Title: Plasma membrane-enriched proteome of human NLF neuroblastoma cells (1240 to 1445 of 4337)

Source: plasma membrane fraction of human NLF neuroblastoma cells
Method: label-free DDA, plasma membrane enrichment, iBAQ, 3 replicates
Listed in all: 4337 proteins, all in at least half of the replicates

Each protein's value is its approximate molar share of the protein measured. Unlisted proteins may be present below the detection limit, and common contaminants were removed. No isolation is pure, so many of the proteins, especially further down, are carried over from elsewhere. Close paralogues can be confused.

Symbol	Name	Amount (ppm)	Known location
ABCE1	ATP-binding cassette sub-family E member 1	88	cytoplasm and mitochondrion
SLC7A6	Y+L amino acid transporter 2	88	cell membrane
TMUB2	Transmembrane and ubiquitin-like domain-containing protein 2	88	membrane
ASNS	Asparagine synthetase [glutamine-hydrolyzing]	88	
AIDA	Axin interactor, dorsalization-associated protein	88	
SRSF1	Serine/arginine-rich splicing factor 1	88	cytoplasm and nucleus
UBE2D3/UBE2D2	Ubiquitin-conjugating enzyme E2 D3	88	cell membrane and endosome membrane
SLC2A3/SLC2A14	Solute carrier family 2, facilitated glucose transporter member 3	88	cell membrane and perikaryon
SAMM50	Sorting and assembly machinery component 50 homolog	88	mitochondrion and cytoplasm
BORCS7	BLOC-1-related complex subunit 7	88	lysosome
ODR4	Protein odr-4 homolog	88	membrane
PAG1	Phosphoprotein associated with glycosphingolipid-enriched microdomains 1	87	cell membrane
TMEM237	Transmembrane protein 237	87	membrane and cell projection
CYP20A1	Cytochrome P450 20A1	87	membrane
SHOC2	Leucine-rich repeat protein SHOC-2	87	cytoplasm and nucleus
SEC13	Protein SEC13 homolog	87	cytoplasmic vesicle and copii-coated vesicle membrane
TOMM20	Mitochondrial import receptor subunit TOM20 homolog	87	mitochondrion
GSTK1	Glutathione S-transferase kappa 1	87	peroxisome
PSMC5	26S proteasome regulatory subunit 8	87	cytoplasm and nucleus
FAR1	Fatty acyl-CoA reductase 1	87	peroxisome
STK11IP	Serine/threonine-protein kinase 11-interacting protein	87	cytoplasm
PSMC6	26S proteasome regulatory subunit 10B	87	cytoplasm and nucleus
LUM	Lumican	87	secreted and extracellular space
PDAP1	28 kDa heat- and acid-stable phosphoprotein	86	
CEND1	Cell cycle exit and neuronal differentiation protein 1	86	membrane
COX7C	Cytochrome c oxidase subunit 7C, mitochondrial	86	mitochondrion
PAK2	Serine/threonine-protein kinase PAK 2	86	cytoplasm and nucleus
AUP1	Lipid droplet-regulating VLDL assembly factor AUP1	86	endoplasmic reticulum and lipid droplet
NCALD	Neurocalcin-delta	86	
RAB9A	Ras-related protein Rab-9A	86	cell membrane and endoplasmic reticulum
TIMM9	Mitochondrial import inner membrane translocase subunit Tim9	86	mitochondrion
SLC12A9	Solute carrier family 12 member 9	86	cell membrane and lysosome
KIN	DNA/RNA-binding protein KIN17	86	nucleus and cytoplasm
GPX8	Probable glutathione peroxidase 8	85	membrane
RUSF1	RUS family member 1	85	membrane
NDUFAB1	Acyl carrier protein, mitochondrial	85	mitochondrion
ATP2B3	Plasma membrane calcium-transporting ATPase 3	85	cell membrane and presynaptic cell membrane
ABCF1	ATP-binding cassette sub-family F member 1	85	cytoplasm and nucleus
RTCB	RNA-splicing ligase RtcB homolog	85	nucleus and cytoplasm
SDF2L1	Stromal cell-derived factor 2-like protein 1	85	endoplasmic reticulum
PTPRF	Receptor-type tyrosine-protein phosphatase F	84	membrane
SF3B3	Splicing factor 3B subunit 3	84	nucleus
STRAP	Serine-threonine kinase receptor-associated protein	84	cytoplasm and nucleus
PRKACA	cAMP-dependent protein kinase catalytic subunit alpha	84	cytoplasm and cell membrane
ANP32B	Acidic leucine-rich nuclear phosphoprotein 32 family member B	84	nucleus and cytoplasm
PTPRK	Receptor-type tyrosine-protein phosphatase kappa	84	cell junction and adherens junction
DHX15	ATP-dependent RNA helicase DHX15	84	nucleus and nucleolus
PDCD5	Programmed cell death protein 5	83	
NDUFB1	NADH dehydrogenase [ubiquinone] 1 beta subcomplex subunit 1	83	mitochondrion
SCD	Stearoyl-CoA desaturase	83	endoplasmic reticulum
CDS2	Phosphatidate cytidylyltransferase 2	83	endoplasmic reticulum
NPTN	Neuroplastin	83	cell membrane and postsynaptic density
OTUB1	Ubiquitin thioesterase OTUB1	82	cytoplasm
PSMB7	Proteasome subunit beta type-7	82	cytoplasm and nucleus
SEC23B	Protein transport protein Sec23B	82	cytoplasmic vesicle and copii-coated vesicle membrane
DSTN	Destrin	82	
STX2	Syntaxin-2	82	membrane
ARHGAP1	Rho GTPase-activating protein 1	81	cytoplasm
DNM1L	Dynamin-1-like protein	81	cytoplasm and cytosol
VARS1	Valine--tRNA ligase	81	
TMOD3	Tropomodulin-3	81	cytoplasm and cytoskeleton
MBLAC2	Acyl-coenzyme A thioesterase MBLAC2	81	endoplasmic reticulum and cell membrane
PTDSS1	Phosphatidylserine synthase 1	81	endoplasmic reticulum
ELOVL5	Very long chain fatty acid elongase 5	81	endoplasmic reticulum and cell projection
LAMP2	Lysosome-associated membrane glycoprotein 2	80	lysosome and endosome membrane
ATXN10	Ataxin-10	80	cytoplasm and perinuclear region
IPO7	Importin-7	80	cytoplasm and nucleus
DLL3	Delta-like protein 3	80	membrane
RABAC1	Prenylated Rab acceptor protein 1	80	cell membrane and cytoplasm
NDUFB5	NADH dehydrogenase [ubiquinone] 1 beta subcomplex subunit 5, mitochondrial	80	mitochondrion
SNRPE	Small nuclear ribonucleoprotein E	79	cytoplasm and cytosol
ICMT	Protein-S-isoprenylcysteine O-methyltransferase	79	endoplasmic reticulum
C2CD5	C2 domain-containing protein 5	79	cytoplasmic vesicle membrane and cytoplasm
FAM234A	Protein FAM234A	79	membrane
C6orf120	UPF0669 protein C6orf120	79	secreted
PNKD	Probable thioesterase PNKD	79	cell membrane and mitochondrion
PSMB3	Proteasome subunit beta type-3	79	cytoplasm and nucleus
PAM16	Mitochondrial import inner membrane translocase subunit TIM16	79	mitochondrion
CYP51A1	Lanosterol 14-alpha demethylase	78	endoplasmic reticulum and microsome membrane
MARVELD1	MARVEL domain-containing protein 1	78	cell membrane and cytoplasm
CFL2	Cofilin-2	78	nucleus and cytoplasm
RNF5	E3 ubiquitin-protein ligase RNF5	78	cell membrane and mitochondrion
JAM2	Junctional adhesion molecule B	78	cell membrane and cell junction
SNRNP200	U5 small nuclear ribonucleoprotein 200 kDa helicase	78	nucleus
ATG9A	Autophagy-related protein 9A	78	preautophagosomal structure membrane and cytoplasmic vesicle
RAB31	Ras-related protein Rab-31	78	Golgi and early endosome
EIF3G	Eukaryotic translation initiation factor 3 subunit G	78	cytoplasm and nucleus
ALG1	Chitobiosyldiphosphodolichol beta-mannosyltransferase	77	endoplasmic reticulum
SLC25A24	Mitochondrial adenyl nucleotide antiporter SLC25A24	77	mitochondrion
GPR89B/GPR89A	Golgi pH regulator B	77	Golgi
UFL1	E3 UFM1-protein ligase 1	77	endoplasmic reticulum and cytoplasm
INSR	Insulin receptor	77	cell membrane and late endosome
TXNDC17	Thioredoxin domain-containing protein 17	77	cytoplasm
PSMD7	26S proteasome non-ATPase regulatory subunit 7	77	
MAPRE1	Microtubule-associated protein RP/EB family member 1	77	cytoplasm and cytoskeleton
TPM1	Tropomyosin alpha-1 chain	76	cytoplasm and cytoskeleton
GOLGB1	Golgin subfamily B member 1	76	Golgi
VMA22	Vacuolar ATPase assembly protein VMA22	76	endosome and lysosome
UCHL5	Ubiquitin carboxyl-terminal hydrolase isozyme L5	76	cytoplasm and nucleus
RBM25	RNA-binding protein 25	76	nucleus and cytoplasm
RAB5B	Ras-related protein Rab-5B	76	cell membrane and early endosome membrane
LUC7L2	Putative RNA-binding protein Luc7-like 2	76	nucleus and nucleoplasm
IGSF8	Immunoglobulin superfamily member 8	75	cell membrane
NOP58	Nucleolar protein 58	75	nucleus and nucleolus
KCNK1	Potassium channel subfamily K member 1	75	cell membrane and recycling endosome
MAP4K4	Mitogen-activated protein kinase kinase kinase kinase 4	75	cytoplasm
BRIX1	Ribosome biogenesis protein BRX1 homolog	75	nucleus and nucleolus
TSN	Translin	75	cytoplasm and nucleus
ARPC1B	Actin-related protein 2/3 complex subunit 1B	75	cytoplasm and cytoskeleton
TMEM30A	Cell cycle control protein 50A	74	membrane and cell membrane
NOTCH3	Neurogenic locus notch homolog protein 3	74	cell membrane and nucleus
NTPCR	Cancer-related nucleoside-triphosphatase	74	
SFXN3	Sideroflexin-3	74	mitochondrion
CRMP1	Dihydropyrimidinase-related protein 1	74	cytoplasm and cytoskeleton
POMK	Protein O-mannose kinase	74	endoplasmic reticulum
CLCN3	H(+)/Cl(-) exchange transporter 3	74	early endosome membrane and late endosome membrane
PLAUR	Urokinase plasminogen activator surface receptor	74	cell membrane and cell projection
PTDSS2	Phosphatidylserine synthase 2	74	endoplasmic reticulum
DRG1	Developmentally-regulated GTP-binding protein 1	73	nucleus and cytoplasm
TPST1	Protein-tyrosine sulfotransferase 1	73	Golgi
TLN1	Talin-1	73	cell projection and ruffle membrane
KIF5B	Kinesin-1 heavy chain	73	cytoplasm and cytoskeleton
PLXNA1	Plexin-A1	73	cell membrane
CD320	CD320 antigen	73	cell membrane
RPS21	Small ribosomal subunit protein eS21	72	cytoplasm and cytosol
MPV17	Mitochondrial inner membrane protein Mpv17	72	mitochondrion
ARL3	ADP-ribosylation factor-like protein 3	72	Golgi and cytoplasm
NOP56	Nucleolar protein 56	72	nucleus and nucleolus
CAT	Catalase	72	peroxisome
CLDND1	Claudin domain-containing protein 1	72	cell junction and tight junction
TSG101	Tumor susceptibility gene 101 protein	72	cytoplasm and early endosome membrane
PDCD10	Programmed cell death protein 10	72	cytoplasm and Golgi
COPS8	COP9 signalosome complex subunit 8	72	cytoplasm and nucleus
AP1G1	AP-1 complex subunit gamma-1	71	Golgi and cytoplasmic vesicle
MAN1B1	Endoplasmic reticulum mannosyl-oligosaccharide 1,2-alpha-mannosidase	71	endoplasmic reticulum
PPP3CA	Protein phosphatase 3 catalytic subunit alpha	71	cytoplasm and cell membrane
SERINC1	Serine incorporator 1	71	endoplasmic reticulum
ATAD1	Outer mitochondrial transmembrane helix translocase	71	mitochondrion and peroxisome
SARS1	Serine--tRNA ligase, cytoplasmic	71	cytoplasm and nucleus
ALG9	Alpha-1,2-mannosyltransferase ALG9	70	endoplasmic reticulum
SORD	Sorbitol dehydrogenase	70	mitochondrion and cell projection
SLC12A2	Solute carrier family 12 member 2	70	basolateral cell membrane
APP	Amyloid-beta precursor protein	70	cell membrane and membrane
UNC5B	Netrin receptor UNC5B	70	cell membrane and membrane raft
NIPA2	Magnesium transporter NIPA2	70	cell membrane and early endosome
PSME1	Proteasome activator complex subunit 1	70	
AKAP12	A-kinase anchor protein 12	70	cytoplasm and cell cortex
GLA	Alpha-galactosidase A	70	lysosome
SF3B4	Splicing factor 3B subunit 4	70	nucleus
CXADR	Coxsackievirus and adenovirus receptor	70	cell membrane and basolateral cell membrane
PSMC3	26S proteasome regulatory subunit 6A	69	cytoplasm and nucleus
MIX23	Protein MIX23	69	
SSB	Lupus La protein	69	nucleus
ANXA5	Annexin A5	69	
FIBP	Acidic fibroblast growth factor intracellular-binding protein	69	nucleus and endomembrane system
HADHB	Trifunctional enzyme subunit beta, mitochondrial	69	mitochondrion and endoplasmic reticulum
SRSF9	Serine/arginine-rich splicing factor 9	69	nucleus
ALCAM	CD166 antigen	69	cell membrane and cell projection
MSMO1	Methylsterol monooxygenase 1	68	endoplasmic reticulum
FAM171A2	Protein FAM171A2	68	membrane
MFN1	Mitofusin-1	68	mitochondrion and cytoplasm
ABI1	Abl interactor 1	68	cytoplasm and nucleus
LSM4	U6 snRNA-associated Sm-like protein LSm4	68	nucleus
LNPEP	Leucyl-cystinyl aminopeptidase	68	cell membrane and secreted
TUBG1/TUBG2	Tubulin gamma-1 chain	68	cytoplasm and cytoskeleton
HIP1	Huntingtin-interacting protein 1	67	cytoplasm and nucleus
WDR1	WD repeat-containing protein 1	67	cytoplasm and cytoskeleton
MRPL4	Large ribosomal subunit protein uL4m	67	mitochondrion
TSPAN15	Tetraspanin-15	67	cell membrane and late endosome membrane
ECSIT	Evolutionarily conserved signaling intermediate in Toll pathway, mitochondrial	67	cytoplasm and nucleus
AARS1	Alanine--tRNA ligase, cytoplasmic	67	cytoplasm and nucleus
ACTL6A	Actin-like protein 6A	67	nucleus
CIB1	Calcium and integrin-binding protein 1	67	membrane and cell membrane
XPO1	Exportin-1	67	cytoplasm and nucleus
CA12	Carbonic anhydrase 12	67	membrane and cell membrane
ACOT7	Cytosolic acyl coenzyme A thioester hydrolase	67	cytoplasm and cytosol
GLB1L2	Beta-galactosidase-1-like protein 2	66	secreted
NUMA1	Nuclear mitotic apparatus protein 1	66	nucleus and nucleoplasm
BRK1	Protein BRICK1	66	cytoplasm and cytoskeleton
DNAJC3	DnaJ homolog subfamily C member 3	65	endoplasmic reticulum
PRMT1	Protein arginine N-methyltransferase 1	65	nucleus and nucleoplasm
PIGT	GPI-anchor transamidase component PIGT	65	endoplasmic reticulum
ADD2	Beta-adducin	65	cytoplasm and cytoskeleton
SLC30A6	Zinc transporter 6	65	Golgi
SQSTM1	Sequestosome-1	65	cytoplasmic vesicle and autophagosome
COPB1	Coatomer subunit beta	65	cytoplasm and Golgi
SPRYD7	SPRY domain-containing protein 7	64	
LSS	Lanosterol synthase	64	endoplasmic reticulum
STX1B	Syntaxin-1B	64	membrane and nucleus
MOB1A/MOB1B	MOB kinase activator 1A	64	
SPRY4	Protein sprouty homolog 4	64	cytoplasm and cell projection
SLC7A11	Cystine/glutamate transporter	64	cell membrane and cell projection
TWF2	Twinfilin-2	64	cytoplasm and cytoskeleton
TAX1BP3	Tax1-binding protein 3	64	cytoplasm and nucleus
SF3B2	Splicing factor 3B subunit 2	64	nucleus
SEZ6L2	Seizure 6-like protein 2	64	cell membrane and endoplasmic reticulum
FTSJ3	pre-rRNA 2'-O-ribose RNA methyltransferase FTSJ3	64	nucleus and nucleolus
CAB39	Calcium-binding protein 39	64	cytoplasm
GART	Trifunctional purine biosynthetic protein adenosine-3	64	
DHRS2	Dehydrogenase/reductase SDR family member 2, mitochondrial	63	mitochondrion and nucleus
ZNHIT6	Box C/D snoRNA protein 1	63	
PALM3	Paralemmin-3	63	cytoplasm and cell membrane
MFSD5	Molybdate-anion transporter	63	cell membrane
FHL1	Four and a half LIM domains protein 1	63	cytoplasm and nucleus
SPTBN2	Spectrin beta chain, non-erythrocytic 2	63	cytoplasm and cytoskeleton
YARS1	Tyrosine--tRNA ligase, cytoplasmic	63	cytoplasm and nucleus